**I79_010658 – Prolyl 4-hydroxylase subunit alpha-1 in Cricetulus griseus**

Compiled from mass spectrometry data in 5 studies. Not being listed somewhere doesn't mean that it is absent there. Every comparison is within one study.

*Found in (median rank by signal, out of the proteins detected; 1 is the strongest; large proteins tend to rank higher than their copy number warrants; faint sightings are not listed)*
* CHO-K1GS cells  rank 180 of 4700 (1 study)
* CHO-K1 cells  rank 640 of 4400 (3 studies, 400 to 830)
* V79 cells  rank 880 of 2200 (1 study)

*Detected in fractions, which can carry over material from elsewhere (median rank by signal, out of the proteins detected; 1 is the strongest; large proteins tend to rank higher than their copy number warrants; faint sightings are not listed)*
* CHO cells, subcellular fractions pooled  rank 370 of 4600 (1 study)

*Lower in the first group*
* non-antibody-producing CHO-K1GS cells grown in shake-flask culture | stationary phase (168 h) vs exponential growth phase (96 h) | 3.8-fold (n=4)